**NEK7, NEK6-subfamily protein kinase in Bos taurus**

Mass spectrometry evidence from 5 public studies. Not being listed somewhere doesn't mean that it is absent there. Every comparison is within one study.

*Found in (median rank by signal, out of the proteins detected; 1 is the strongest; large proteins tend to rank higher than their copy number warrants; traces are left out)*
  rumen epithelium — rank 1800 of 3000 (1 study)
  arcuate nucleus — rank 2200 of 4300 (1 study)
  myoblasts — rank 2300 of 4800 (1 study)
  granulosa cells — rank 2200 of 4100 (1 study)
  kidney — rank 3000 of 5200 (1 study)